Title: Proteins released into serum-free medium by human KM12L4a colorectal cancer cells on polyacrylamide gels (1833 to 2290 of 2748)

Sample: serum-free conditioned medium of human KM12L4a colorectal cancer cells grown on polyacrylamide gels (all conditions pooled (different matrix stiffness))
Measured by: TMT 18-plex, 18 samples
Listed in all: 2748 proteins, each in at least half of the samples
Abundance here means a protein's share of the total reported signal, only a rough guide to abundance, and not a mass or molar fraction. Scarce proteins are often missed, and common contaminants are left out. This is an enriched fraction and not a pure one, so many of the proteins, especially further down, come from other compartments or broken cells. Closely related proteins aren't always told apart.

1833. CCDC43 [45 ppm]
1834. SNX9 [45 ppm, usual location: cytoplasmic vesicle membrane and cell membrane]
1835. UTP4 [45 ppm, usual location: nucleus and nucleolus]
1836. CCDC9 [45 ppm]
1837. HS3ST3B1/HS3ST3A1/HS3ST6/… [45 ppm, usual location: Golgi]
1838. UBAP2L [45 ppm, usual location: nucleus and chromosome]
1839. PTGR1 [45 ppm, usual location: cytoplasm]
1840. FIP1L1 [45 ppm, usual location: nucleus]
1841. PPIL4 [44 ppm, usual location: nucleus]
1842. SNX27 [44 ppm, usual location: early endosome membrane and cytoplasm]
1843. MAN1A1 [44 ppm, usual location: Golgi]
1844. GDA [44 ppm]
1845. CLASP1 [44 ppm, usual location: cytoplasm and cytoskeleton]
1846. ZNF207 [44 ppm, usual location: nucleus and chromosome]
1847. KIF2C [44 ppm, usual location: cytoplasm and cytoskeleton]
1848. SEPTIN10 [44 ppm, usual location: cytoplasm and cytoskeleton]
1849. CIRBP [44 ppm, usual location: nucleus and nucleoplasm]
1850. RPN2 [44 ppm, usual location: endoplasmic reticulum]
1851. CTSH [44 ppm, usual location: lysosome]
1852. OSGEP [43 ppm, usual location: cytoplasm and nucleus]
1853. ABHD14B [43 ppm, usual location: cytoplasm and nucleus]
1854. ATP6V1H [43 ppm, usual location: cytoplasmic vesicle and clathrin-coated vesicle membrane]
1855. PSMD8 [43 ppm]
1856. UTP11 [43 ppm, usual location: nucleus and nucleolus]
1857. NRBP1 [43 ppm, usual location: cytoplasm and cell cortex]
1858. IFI35 [43 ppm, usual location: cytoplasm and nucleus]
1859. GNA11/GNA14 [42 ppm, usual location: cell membrane and cytoplasm]
1860. FANCD2 [42 ppm, usual location: nucleus]
1861. ALDH1B1 [42 ppm, usual location: mitochondrion]
1862. ARL2 [42 ppm, usual location: mitochondrion and cytoplasm]
1863. SRSF9 [42 ppm, usual location: nucleus]
1864. LCK [42 ppm, usual location: cell membrane and cytoplasm]
1865. AMPD2 [42 ppm]
1866. FAH [42 ppm]
1867. FIBP [42 ppm, usual location: nucleus and endomembrane system]
1868. PAWR [42 ppm, usual location: cytoplasm and nucleus]
1869. C1QBP [42 ppm, usual location: mitochondrion and nucleus]
1870. FKBP5 [42 ppm, usual location: cytoplasm and nucleus]
1871. CDK11B/CDK11A [42 ppm, usual location: cytoplasm and nucleus]
1872. GTF3C5 [42 ppm, usual location: nucleus]
1873. ARF6 [41 ppm, usual location: cytoplasm and cytosol]
1874. THBS1 [41 ppm, usual location: secreted and cell surface]
1875. CGREF1 [41 ppm, usual location: secreted]
1876. MGAT2 [41 ppm, usual location: Golgi]
1877. ENAH [41 ppm, usual location: cytoplasm and cytoskeleton]
1878. RAB23 [41 ppm, usual location: cell membrane and cytoplasm]
1879. DBT [41 ppm, usual location: mitochondrion]
1880. GNL1 [41 ppm]
1881. PLIN3 [41 ppm, usual location: lipid droplet and endosome membrane]
1882. F10 [41 ppm, usual location: secreted]
1883. GNL3 [41 ppm, usual location: nucleus and nucleolus]
1884. NPLOC4 [40 ppm, usual location: cytoplasm and cytosol]
1885. TOMM40 [40 ppm, usual location: mitochondrion]
1886. SLC39A14 [40 ppm, usual location: cell membrane and apical cell membrane]
1887. ENO2 [40 ppm, usual location: cytoplasm and cell membrane]
1888. CHMP3 [40 ppm, usual location: cytoplasm and cytosol]
1889. TP53I3 [40 ppm]
1890. STK24 [40 ppm, usual location: cytoplasm and nucleus]
1891. GUCY2D/GUCY2F [40 ppm, usual location: photoreceptor outer segment membrane and endoplasmic reticulum]
1892. AGO3/AGO4 [40 ppm, usual location: cytoplasm and p-body]
1893. NAXE [40 ppm, usual location: mitochondrion and secreted]
1894. ATP5MG [40 ppm, usual location: mitochondrion]
1895. STT3A [40 ppm, usual location: endoplasmic reticulum]
1896. BABAM1 [40 ppm, usual location: cytoplasm and nucleus]
1897. NAGLU [40 ppm, usual location: lysosome]
1898. PAPSS1 [39 ppm]
1899. KIF14 [39 ppm, usual location: nucleus and cytoplasm]
1900. PPP1R1B [39 ppm, usual location: cytoplasm]
1901. ATP1B3 [39 ppm, usual location: apical cell membrane and basolateral cell membrane]
1902. LARP7 [39 ppm, usual location: nucleus and nucleoplasm]
1903. OS9 [39 ppm, usual location: endoplasmic reticulum]
1904. MAN2A2 [39 ppm, usual location: Golgi]
1905. HM13 [39 ppm, usual location: endoplasmic reticulum and membrane]
1906. DUT [39 ppm, usual location: nucleus and mitochondrion]
1907. MINK1 [39 ppm, usual location: cytoplasm and postsynaptic density]
1908. IDH3A [39 ppm, usual location: mitochondrion]
1909. ACSL3 [39 ppm, usual location: mitochondrion and peroxisome]
1910. PIN1/PIN1P1 [39 ppm, usual location: nucleus and cytoplasm]
1911. CBR1 [39 ppm, usual location: cytoplasm]
1912. NIF3L1 [38 ppm, usual location: cytoplasm and nucleus]
1913. B3GAT3 [38 ppm, usual location: Golgi]
1914. LRP11 [38 ppm, usual location: membrane]
1915. PHF6 [38 ppm, usual location: nucleus and nucleolus]
1916. CXADR [38 ppm, usual location: cell membrane and basolateral cell membrane]
1917. CLSTN3 [38 ppm, usual location: postsynaptic cell membrane and endoplasmic reticulum]
1918. NDUFAF2 [38 ppm, usual location: mitochondrion]
1919. KRR1 [38 ppm, usual location: nucleus and nucleolus]
1920. PDPK2P/PDPK1 [38 ppm, usual location: cytoplasm and membrane]
1921. POLD2 [38 ppm, usual location: nucleus]
1922. IL1RAP [38 ppm, usual location: cell membrane and secreted]
1923. PSME3IP1 [38 ppm, usual location: nucleus]
1924. CROCC [37 ppm, usual location: cytoplasm and cytoskeleton]
1925. UBE2O [37 ppm, usual location: cytoplasm and nucleus]
1926. A4GALT [37 ppm, usual location: Golgi]
1927. EDC3 [37 ppm, usual location: cytoplasm and p-body]
1928. MFAP1 [37 ppm, usual location: nucleus]
1929. NHLRC2 [37 ppm, usual location: cytoplasm and cytosol]
1930. SUCLG2 [37 ppm, usual location: mitochondrion]
1931. BYSL [37 ppm, usual location: cytoplasm and nucleus]
1932. ICOSLG [37 ppm, usual location: cell membrane]
1933. PAK4 [37 ppm, usual location: cytoplasm]
1934. NCBP2 [37 ppm, usual location: nucleus and cytoplasm]
1935. PNISR [37 ppm, usual location: nucleus]
1936. CTR9 [37 ppm, usual location: nucleus]
1937. ELOA [37 ppm, usual location: nucleus]
1938. EIF3K [37 ppm, usual location: nucleus and cytoplasm]
1939. PDXDC1 [37 ppm]
1940. SEC24A [36 ppm, usual location: cytoplasmic vesicle and copii-coated vesicle membrane]
1941. POLR1B [36 ppm, usual location: nucleus and nucleolus]
1942. PMM2 [36 ppm, usual location: cytoplasm]
1943. IMPA1 [36 ppm, usual location: cytoplasm]
1944. PABPN1 [36 ppm, usual location: nucleus and cytoplasm]
1945. PUM3 [36 ppm, usual location: nucleus and nucleolus]
1946. GGA1 [36 ppm, usual location: Golgi and endosome membrane]
1947. ZW10 [36 ppm, usual location: cytoplasm and endoplasmic reticulum]
1948. NFIB/NFIA/NFIX/… [36 ppm, usual location: nucleus]
1949. RCL1 [36 ppm, usual location: nucleus and nucleolus]
1950. SEC63 [36 ppm, usual location: endoplasmic reticulum]
1951. ANKFY1 [36 ppm, usual location: cytoplasm and endosome membrane]
1952. NUP214 [36 ppm, usual location: nucleus and nuclear pore complex]
1953. IPO7 [36 ppm, usual location: cytoplasm and nucleus]
1954. ARL6IP1 [36 ppm, usual location: endomembrane system and endoplasmic reticulum]
1955. COPZ1 [36 ppm, usual location: cytoplasm and Golgi]
1956. BAG5 [36 ppm]
1957. MMUT [36 ppm, usual location: mitochondrion and cytoplasm]
1958. C1R [35 ppm, usual location: secreted and cell surface]
1959. PSMB9 [35 ppm, usual location: cytoplasm and nucleus]
1960. COL6A3 [35 ppm, usual location: secreted and extracellular space]
1961. CNPY2 [35 ppm, usual location: endoplasmic reticulum]
1962. RPUSD2 [35 ppm]
1963. UFD1 [35 ppm, usual location: nucleus and cytoplasm]
1964. UAP1L1 [35 ppm]
1965. PDE4DIP [35 ppm, usual location: Golgi and cytoplasm]
1966. NDRG3 [35 ppm]
1967. MIA2 [35 ppm, usual location: endoplasmic reticulum]
1968. PNO1 [35 ppm, usual location: nucleus and nucleolus]
1969. NTN4 [35 ppm, usual location: secreted and extracellular space]
1970. HAGH [35 ppm, usual location: mitochondrion and cytoplasm]
1971. COPS5 [35 ppm, usual location: cytoplasm and cytosol]
1972. SBNO1 [35 ppm, usual location: nucleus]
1973. ALDH16A1 [35 ppm]
1974. TBCD [35 ppm, usual location: cell junction and tight junction]
1975. CPSF2 [35 ppm, usual location: nucleus]
1976. INPP1 [35 ppm]
1977. NAT10 [35 ppm, usual location: nucleus and nucleolus]
1978. NT5DC3 [35 ppm]
1979. SGCE [34 ppm, usual location: cell membrane and sarcolemma]
1980. OGT [34 ppm, usual location: nucleus and cytoplasm]
1981. FAF1 [34 ppm, usual location: nucleus]
1982. DDT/DDTL [34 ppm, usual location: cytoplasm]
1983. CCAR1 [34 ppm, usual location: cytoplasm and perinuclear region]
1984. TUBG2/TUBG1 [34 ppm, usual location: cytoplasm and cytoskeleton]
1985. PLRG1 [34 ppm, usual location: nucleus]
1986. MPC2 [34 ppm, usual location: mitochondrion]
1987. ETHE1 [34 ppm, usual location: cytoplasm and nucleus]
1988. SLPI [34 ppm, usual location: secreted]
1989. NUP155 [34 ppm, usual location: nucleus and nuclear pore complex]
1990. POLR2C [34 ppm, usual location: nucleus]
1991. MAP3K20 [34 ppm, usual location: cytoplasm and nucleus]
1992. LRP8 [34 ppm, usual location: cell membrane and secreted]
1993. PTP4A1/PTP4A2 [34 ppm, usual location: cell membrane and early endosome]
1994. EPHX1 [34 ppm, usual location: microsome membrane and endoplasmic reticulum]
1995. PXDN [34 ppm, usual location: secreted and extracellular space]
1996. TPX2 [34 ppm, usual location: nucleus and cytoplasm]
1997. NUDCD1 [33 ppm, usual location: cytoplasm and nucleus]
1998. TRMT10C [33 ppm, usual location: mitochondrion]
1999. CSNK2A2 [33 ppm, usual location: nucleus and cytoplasm]
2000. CNBP [33 ppm, usual location: nucleus and cytoplasm]
2001. ST3GAL4 [33 ppm, usual location: Golgi and secreted]
2002. BOP1 [33 ppm, usual location: nucleus and nucleolus]
2003. MORF4L1 [33 ppm, usual location: nucleus]
2004. VPS4B [33 ppm, usual location: late endosome membrane]
2005. TIPRL [33 ppm, usual location: cytoplasm]
2006. FTSJ3 [33 ppm, usual location: nucleus and nucleolus]
2007. LLGL2 [33 ppm, usual location: cytoplasm]
2008. RBM12 [33 ppm, usual location: nucleus]
2009. OXSR1 [32 ppm, usual location: cytoplasm]
2010. CASC3 [32 ppm, usual location: cytoplasm and perinuclear region]
2011. CRTAP [32 ppm, usual location: secreted and extracellular space]
2012. XPO5 [32 ppm, usual location: nucleus and cytoplasm]
2013. RABGGTA [32 ppm]
2014. PREB [32 ppm, usual location: endoplasmic reticulum and nucleus]
2015. APPL1 [32 ppm, usual location: early endosome membrane and nucleus]
2016. KYAT1 [32 ppm, usual location: cytoplasm and cytosol]
2017. MPRIP [32 ppm, usual location: cytoplasm and cytoskeleton]
2018. C17orf75 [32 ppm, usual location: Golgi and cytoplasmic vesicle]
2019. KIF3B [32 ppm, usual location: cytoplasm and cytoskeleton]
2020. PCM1 [32 ppm, usual location: cytoplasm and cytoskeleton]
2021. SACM1L [32 ppm, usual location: endoplasmic reticulum and Golgi]
2022. RMDN1 [32 ppm, usual location: cytoplasm and cytoskeleton]
2023. GALNT12 [32 ppm, usual location: Golgi]
2024. NUP88 [32 ppm, usual location: nucleus and nuclear pore complex]
2025. NUP54 [32 ppm, usual location: nucleus and nuclear pore complex]
2026. MTCH2 [32 ppm, usual location: mitochondrion]
2027. UFL1 [32 ppm, usual location: endoplasmic reticulum and cytoplasm]
2028. MAP1S [31 ppm, usual location: nucleus and cytoplasm]
2029. ST6GALNAC1 [31 ppm, usual location: Golgi]
2030. BCAS2 [31 ppm, usual location: nucleus and nucleolus]
2031. SAMHD1 [31 ppm, usual location: nucleus and chromosome]
2032. DCTN3 [31 ppm, usual location: cytoplasm and cytoskeleton]
2033. GNPTG [31 ppm, usual location: secreted and Golgi]
2034. COA3 [31 ppm, usual location: mitochondrion]
2035. VSNL1 [31 ppm]
2036. MSH2 [31 ppm, usual location: nucleus and chromosome]
2037. SURF6 [30 ppm, usual location: nucleus and nucleoplasm]
2038. RSF1 [30 ppm, usual location: nucleus]
2039. AGR3 [30 ppm, usual location: endoplasmic reticulum]
2040. MDN1 [30 ppm, usual location: nucleus and nucleolus]
2041. COMT [30 ppm, usual location: cytoplasm and cell membrane]
2042. SMARCD2 [30 ppm, usual location: nucleus]
2043. MSH6 [30 ppm, usual location: nucleus and chromosome]
2044. GOLGB1 [30 ppm, usual location: Golgi]
2045. CLUH [30 ppm, usual location: cytoplasm and cytoplasmic granule]
2046. PRNP [30 ppm, usual location: cell membrane and Golgi]
2047. PDLIM5 [30 ppm, usual location: postsynaptic density and presynapse]
2048. KIF20A [30 ppm, usual location: Golgi and cytoplasm]
2049. THOC5 [29 ppm, usual location: nucleus and cytoplasm]
2050. CHST14 [29 ppm, usual location: Golgi]
2051. AATF [29 ppm, usual location: nucleus and nucleolus]
2052. OGA [29 ppm, usual location: nucleus and cytoplasm]
2053. RER1 [29 ppm, usual location: Golgi]
2054. UCHL3 [29 ppm, usual location: cytoplasm]
2055. RHOF [29 ppm, usual location: cell membrane and cytoplasm]
2056. ESF1 [29 ppm, usual location: nucleus and nucleolus]
2057. RGS10 [29 ppm, usual location: cytoplasm and cytosol]
2058. NKRF [29 ppm, usual location: nucleus and nucleolus]
2059. PRPSAP1 [29 ppm]
2060. PIK3AP1 [29 ppm, usual location: cytoplasm and cell membrane]
2061. PMPCA [29 ppm, usual location: mitochondrion]
2062. CPNE3 [29 ppm, usual location: nucleus and cytoplasm]
2063. PODXL [28 ppm, usual location: apical cell membrane and cell projection]
2064. AARSD1 [28 ppm, usual location: cytoplasm]
2065. PKN2 [28 ppm, usual location: cytoplasm and nucleus]
2066. SEMA4G [28 ppm, usual location: cell membrane]
2067. DNPEP [28 ppm, usual location: cytoplasm]
2068. REXO4 [28 ppm, usual location: nucleus and nucleolus]
2069. ATF1/CREB1 [28 ppm, usual location: nucleus]
2070. CNOT7 [28 ppm, usual location: nucleus and cytoplasm]
2071. DOCK6 [28 ppm, usual location: cytoplasm and perinuclear region]
2072. BRD4/BRD3 [28 ppm, usual location: nucleus and chromosome]
2073. ESYT2 [28 ppm, usual location: cell membrane and endoplasmic reticulum]
2074. PITHD1 [28 ppm, usual location: cytoplasm]
2075. MVD [28 ppm, usual location: cytoplasm]
2076. NUP37 [27 ppm, usual location: chromosome and centromere]
2077. SCARB1 [27 ppm, usual location: cell membrane and membrane]
2078. UBE2I [27 ppm, usual location: nucleus and cytoplasm]
2079. SH3GL1 [27 ppm, usual location: cytoplasm and early endosome membrane]
2080. NUP210 [27 ppm, usual location: nucleus and nuclear pore complex]
2081. TBC1D15 [27 ppm, usual location: cytoplasm]
2082. PCK2 [27 ppm, usual location: mitochondrion]
2083. JMJD6 [27 ppm, usual location: nucleus and nucleoplasm]
2084. STX4 [27 ppm, usual location: cell membrane and cell projection]
2085. TLE3/TLE2/TLE1/… [27 ppm, usual location: nucleus]
2086. SYF2 [27 ppm, usual location: nucleus]
2087. PFDN4 [27 ppm, usual location: nucleus and cytoplasm]
2088. GXYLT1 [27 ppm, usual location: membrane]
2089. CEP170 [27 ppm, usual location: cytoplasm and cytoskeleton]
2090. RHPN2/RHPN2P1 [27 ppm, usual location: cytoplasm and perinuclear region]
2091. GTF2B [27 ppm, usual location: nucleus and chromosome]
2092. FLAD1 [26 ppm, usual location: mitochondrion and cytoplasm]
2093. ZMPSTE24 [26 ppm, usual location: endoplasmic reticulum and nucleus]
2094. TATDN1 [26 ppm, usual location: nucleus]
2095. XXYLT1 [26 ppm, usual location: endoplasmic reticulum]
2096. ETFA [26 ppm, usual location: mitochondrion]
2097. GCLM [26 ppm]
2098. PDHA1 [26 ppm, usual location: mitochondrion]
2099. LRBA [26 ppm, usual location: cell membrane and endoplasmic reticulum]
2100. CLEC3B [26 ppm, usual location: secreted]
2101. HDHD2 [26 ppm]
2102. PARP4 [26 ppm, usual location: cytoplasm and nucleus]
2103. NOC3L [26 ppm, usual location: nucleus and nucleolus]
2104. FTO [26 ppm, usual location: nucleus and cytoplasm]
2105. NUDT3 [26 ppm, usual location: cytoplasm and nucleus]
2106. FUT8 [26 ppm, usual location: Golgi]
2107. CCNK [26 ppm, usual location: nucleus]
2108. POLR1C [26 ppm, usual location: nucleus and nucleolus]
2109. NXF1 [26 ppm, usual location: nucleus and nucleoplasm]
2110. RAB3GAP2 [26 ppm, usual location: cytoplasm and endoplasmic reticulum]
2111. ARHGAP12 [26 ppm]
2112. BRK1 [26 ppm, usual location: cytoplasm and cytoskeleton]
2113. ACY1 [25 ppm, usual location: cytoplasm]
2114. TRIM2 [25 ppm, usual location: cytoplasm]
2115. EFEMP1 [25 ppm, usual location: secreted and extracellular space]
2116. DST [25 ppm, usual location: cytoplasm and cytoskeleton]
2117. CYB5B [25 ppm, usual location: mitochondrion]
2118. SYK [25 ppm, usual location: cell membrane and cytoplasm]
2119. UTP14A [25 ppm, usual location: nucleus and nucleolus]
2120. SRPK1 [25 ppm, usual location: cytoplasm and nucleus]
2121. PDE12 [25 ppm, usual location: mitochondrion]
2122. PTPN6 [25 ppm, usual location: cytoplasm and nucleus]
2123. STAG1 [25 ppm, usual location: nucleus and chromosome]
2124. THBS4 [25 ppm, usual location: endoplasmic reticulum and sarcoplasmic reticulum]
2125. ACAA1 [25 ppm, usual location: peroxisome]
2126. GOPC [25 ppm, usual location: cytoplasm and Golgi]
2127. GIPC1 [25 ppm, usual location: cytoplasm and membrane]
2128. AIP [25 ppm, usual location: cytoplasm]
2129. EXOSC9 [25 ppm, usual location: cytoplasm and nucleus]
2130. LAMB2 [24 ppm, usual location: secreted and extracellular space]
2131. ABRAXAS2 [24 ppm, usual location: cytoplasm and nucleus]
2132. SEC24B [24 ppm, usual location: cytoplasmic vesicle and copii-coated vesicle membrane]
2133. USP8 [24 ppm, usual location: cytoplasm and nucleus]
2134. GCC2 [24 ppm, usual location: cytoplasm and Golgi]
2135. PGP [24 ppm]
2136. IFT25 [24 ppm, usual location: cell projection and cilium]
2137. UBQLN1 [24 ppm, usual location: cytoplasm and nucleus]
2138. CORO1A [24 ppm, usual location: cytoplasm and cytoskeleton]
2139. ITM2B [24 ppm, usual location: Golgi and cell membrane]
2140. NCAM1 [24 ppm, usual location: cell membrane and secreted]
2141. PICALM [24 ppm, usual location: cell membrane and membrane]
2142. ARIH1 [23 ppm, usual location: cytoplasm and nucleus]
2143. RAP1GDS1 [23 ppm, usual location: cytoplasm and cytosol]
2144. POLR2E [23 ppm, usual location: nucleus and nucleolus]
2145. GNL2 [23 ppm, usual location: nucleus and nucleolus]
2146. GSTK1 [23 ppm, usual location: peroxisome]
2147. SDHB [23 ppm, usual location: mitochondrion]
2148. ATL3 [23 ppm, usual location: endoplasmic reticulum]
2149. RMDN3 [23 ppm, usual location: mitochondrion and cytoplasm]
2150. PAFAH1B3 [23 ppm, usual location: cytoplasm]
2151. ZC3HAV1 [23 ppm, usual location: cytoplasm and nucleus]
2152. DCTN4 [23 ppm, usual location: cytoplasm and cytoskeleton]
2153. LIN7C/LIN7A [23 ppm, usual location: cell membrane and basolateral cell membrane]
2154. EPS8 [23 ppm, usual location: cytoplasm and cell cortex]
2155. AAMP [23 ppm, usual location: cell membrane and cytoplasm]
2156. EFNA5 [23 ppm, usual location: cell membrane and membrane]
2157. ZFP62 [23 ppm, usual location: nucleus]
2158. GTF3C2 [23 ppm, usual location: nucleus]
2159. RABGAP1 [23 ppm, usual location: cytoplasm and cytosol]
2160. PDHB [23 ppm, usual location: mitochondrion]
2161. UBA3 [22 ppm]
2162. NAAA [22 ppm, usual location: lysosome and membrane]
2163. CSNK1G1/CSNK1G2/CSNK1G3 [22 ppm, usual location: cytoplasm]
2164. ERLIN2 [22 ppm, usual location: endoplasmic reticulum]
2165. LRP1 [22 ppm, usual location: cell membrane and membrane]
2166. QDPR [22 ppm]
2167. DDI2 [22 ppm, usual location: cytoplasm and cytosol]
2168. SH3BP4 [22 ppm, usual location: membrane and clathrin-coated pit]
2169. TM9SF4 [22 ppm, usual location: membrane and Golgi]
2170. FAM83H [22 ppm, usual location: cytoplasm and cytoskeleton]
2171. PRKCI [22 ppm, usual location: cytoplasm and membrane]
2172. CD47 [22 ppm, usual location: cell membrane]
2173. NEDD4L [22 ppm, usual location: cytoplasm and Golgi]
2174. SPAG7 [22 ppm, usual location: nucleus]
2175. GTF2F2 [22 ppm, usual location: nucleus]
2176. DAZAP1 [21 ppm, usual location: cytoplasm and nucleus]
2177. XYLT2 [21 ppm, usual location: Golgi and secreted]
2178. NAGK [21 ppm]
2179. TOLLIP [21 ppm, usual location: cytoplasm and endosome]
2180. AP2A2 [21 ppm, usual location: cell membrane and membrane]
2181. NFKB2 [21 ppm, usual location: nucleus and cytoplasm]
2182. DYNC1LI2 [21 ppm, usual location: cytoplasm and cytoskeleton]
2183. LSAMP [21 ppm, usual location: cell membrane]
2184. RBM34 [21 ppm, usual location: nucleus and nucleolus]
2185. GPC3/ERO1A [21 ppm, usual location: cell membrane]
2186. ENDOD1 [21 ppm, usual location: secreted]
2187. TXLNG [21 ppm, usual location: nucleus and cytoplasm]
2188. AP3S1 [21 ppm, usual location: Golgi and cytoplasmic vesicle membrane]
2189. TRIP12 [21 ppm, usual location: nucleus and nucleoplasm]
2190. RABEP2 [21 ppm, usual location: cytoplasm and early endosome]
2191. CARMIL1 [21 ppm, usual location: cytoplasm and cytoskeleton]
2192. MTOR [21 ppm, usual location: lysosome and endoplasmic reticulum]
2193. POLR2B [21 ppm, usual location: nucleus]
2194. FN3KRP [21 ppm]
2195. FMNL2 [21 ppm, usual location: cytoplasm]
2196. DYNLL2 [20 ppm, usual location: cytoplasm and cytoskeleton]
2197. RPP30 [20 ppm, usual location: nucleus and nucleolus]
2198. CLASP2 [20 ppm, usual location: cytoplasm and cytoskeleton]
2199. FGFR1 [20 ppm, usual location: cell membrane and nucleus]
2200. MTHFD1L [20 ppm, usual location: mitochondrion]
2201. FAM20B [20 ppm, usual location: Golgi]
2202. ROCK1 [20 ppm, usual location: cytoplasm and cytoskeleton]
2203. CGAS [20 ppm, usual location: nucleus and chromosome]
2204. BSPRY [20 ppm, usual location: cytoplasm and membrane]
2205. LXN [20 ppm, usual location: cytoplasm]
2206. ARFGAP2 [20 ppm, usual location: cytoplasm and Golgi]
2207. UROD [20 ppm, usual location: cytoplasm and cytosol]
2208. POLR2A [20 ppm, usual location: nucleus and cytoplasm]
2209. PPA2 [20 ppm, usual location: mitochondrion]
2210. INCENP [20 ppm, usual location: nucleus and chromosome]
2211. HAPLN3 [20 ppm, usual location: secreted and extracellular space]
2212. GNAI3 [20 ppm, usual location: cytoplasm and cell membrane]
2213. PWP2 [20 ppm, usual location: nucleus and nucleolus]
2214. RGN [20 ppm, usual location: cytoplasm]
2215. OGN [20 ppm, usual location: secreted and extracellular space]
2216. ALDOC [19 ppm]
2217. DLG1 [19 ppm, usual location: cell membrane and basolateral cell membrane]
2218. OAF [19 ppm]
2219. GALK2 [19 ppm]
2220. CELSR2 [19 ppm, usual location: cell membrane]
2221. WDR5 [19 ppm, usual location: nucleus]
2222. AKR1B10 [19 ppm, usual location: lysosome and secreted]
2223. SEPHS1 [19 ppm, usual location: cell membrane and nucleus]
2224. XPOT [19 ppm, usual location: nucleus and cytoplasm]
2225. LIG3 [19 ppm, usual location: mitochondrion and nucleus]
2226. PPWD1 [19 ppm, usual location: nucleus]
2227. CTBP1 [19 ppm, usual location: cytoplasm and nucleus]
2228. VPS28 [19 ppm, usual location: cell membrane and late endosome membrane]
2229. NAPG [19 ppm, usual location: membrane and Golgi]
2230. BMP4 [19 ppm, usual location: secreted and extracellular space]
2231. ARMH3 [18 ppm, usual location: Golgi and cytoplasm]
2232. EIF2D [18 ppm, usual location: cytoplasm]
2233. YES1 [18 ppm, usual location: cell membrane and cytoplasm]
2234. PRPF31 [18 ppm, usual location: nucleus and cajal body]
2235. NAE1 [18 ppm, usual location: cell membrane]
2236. ACOT1/ACOT2 [18 ppm, usual location: cytoplasm and cytosol]
2237. LARP4B [18 ppm, usual location: cytoplasm and cytosol]
2238. KIF21A [18 ppm, usual location: cytoplasm and cytoskeleton]
2239. MIPEP [18 ppm, usual location: mitochondrion]
2240. PPM1L [18 ppm, usual location: membrane]
2241. UACA [18 ppm, usual location: nucleus and cytoplasm]
2242. MAGED2 [18 ppm]
2243. NOP14 [18 ppm, usual location: nucleus and nucleolus]
2244. BCAT2 [18 ppm, usual location: mitochondrion]
2245. PREPL [18 ppm, usual location: cytoplasm and cytosol]
2246. EFHD2 [18 ppm, usual location: membrane raft]
2247. AAR2 [18 ppm]
2248. EPN1/EPN3 [18 ppm, usual location: cytoplasm and cell membrane]
2249. USP47 [18 ppm, usual location: cytoplasm]
2250. EXOSC2 [17 ppm, usual location: cytoplasm and nucleus]
2251. MIX23 [17 ppm]
2252. AIDA [17 ppm]
2253. CDKN2AIP [17 ppm, usual location: nucleus and nucleoplasm]
2254. PUS1 [17 ppm, usual location: mitochondrion and nucleus]
2255. SMNDC1 [17 ppm, usual location: nucleus and cajal body]
2256. BICD2 [17 ppm, usual location: Golgi and cytoplasm]
2257. TECR [17 ppm, usual location: endoplasmic reticulum]
2258. GTF3C4 [17 ppm, usual location: nucleus]
2259. DPH2 [17 ppm]
2260. MTIF2 [17 ppm, usual location: mitochondrion]
2261. DHX37 [17 ppm, usual location: nucleus and nucleolus]
2262. NAXD [17 ppm, usual location: mitochondrion]
2263. PLCB4 [17 ppm, usual location: cell membrane]
2264. ITPA [17 ppm, usual location: cytoplasm]
2265. CHST3 [17 ppm, usual location: Golgi]
2266. POGLUT3 [17 ppm, usual location: endoplasmic reticulum]
2267. PURB [17 ppm, usual location: nucleus]
2268. GEMIN5 [17 ppm, usual location: nucleus and nucleoplasm]
2269. FSTL1 [17 ppm, usual location: secreted]
2270. EIF2B2 [17 ppm, usual location: cytoplasm and cytosol]
2271. PCSK6 [17 ppm, usual location: secreted and endoplasmic reticulum]
2272. EXOC1 [17 ppm, usual location: midbody and midbody ring]
2273. RAB5C [17 ppm, usual location: cell membrane and early endosome membrane]
2274. TMEM132A [17 ppm, usual location: Golgi and endoplasmic reticulum]
2275. CWF19L1 [17 ppm]
2276. NSRP1 [17 ppm, usual location: nucleus]
2277. TIGAR [17 ppm, usual location: cytoplasm and nucleus]
2278. DDX51 [17 ppm, usual location: nucleus and nucleolus]
2279. KIAA0319L [17 ppm, usual location: cytoplasmic granule membrane and Golgi]
2280. FERMT1 [17 ppm, usual location: cytoplasm and cytoskeleton]
2281. RRP1B [17 ppm, usual location: nucleus and nucleolus]
2282. CMAS [17 ppm, usual location: nucleus]
2283. ITSN2 [17 ppm, usual location: cytoplasm]
2284. HLCS [16 ppm, usual location: cytoplasm and mitochondrion]
2285. RRAGC/RRAGD [16 ppm, usual location: cytoplasm and nucleus]
2286. PARN [16 ppm, usual location: nucleus and cytoplasm]
2287. HMGN5 [16 ppm, usual location: nucleus]
2288. NT5C2 [16 ppm, usual location: cytoplasm and cytosol]
2289. ALDH6A1 [16 ppm, usual location: mitochondrion]
2290. CCDC134 [16 ppm, usual location: endoplasmic reticulum and secreted]